**Calreticulin (CALR), Canis lupus**

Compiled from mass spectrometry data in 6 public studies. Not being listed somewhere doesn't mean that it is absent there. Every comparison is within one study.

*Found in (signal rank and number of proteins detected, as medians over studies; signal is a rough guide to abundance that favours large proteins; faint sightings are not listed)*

- endothelial colony-forming cells; rank 130 of 7200 (1 study)
- SI-6 cells (Canis lupus familiaris with Influenza A virus); rank 80 of 1300 (1 study)
- MDCK cells (Canis lupus familiaris with Influenza A virus); rank 82 of 1300 (1 study)
- bone; rank 55 of 110 (1 study)
- mammary tumor; rank 510 of 2000 (1 study)
- cerebrospinal fluid; rank 380 of 1000 (1 study)

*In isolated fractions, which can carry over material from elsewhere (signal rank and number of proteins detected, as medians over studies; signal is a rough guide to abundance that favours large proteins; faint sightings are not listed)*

- ileum, mucus; rank 55 of 3100 (1 study)
- duodenum, mucus; rank 84 of 3300 (1 study)
- jejunum, mucus; rank 99 of 3500 (1 study)
- cecum, mucus; rank 120 of 2700 (1 study)
- distal colon, mucus; rank 140 of 3600 (1 study)
- proximal colon, mucus; rank 170 of 3200 (1 study)

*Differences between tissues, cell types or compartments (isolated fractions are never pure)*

- SEC fraction 3 (EV-enriched) vs intact CSF — pooled cerebrospinal fluid from dogs — 6.1-fold lower (n=3)
- SEC fraction 3 vs SEC fraction 5 — pooled cerebrospinal fluid from dogs — 7.8-fold lower (n=3)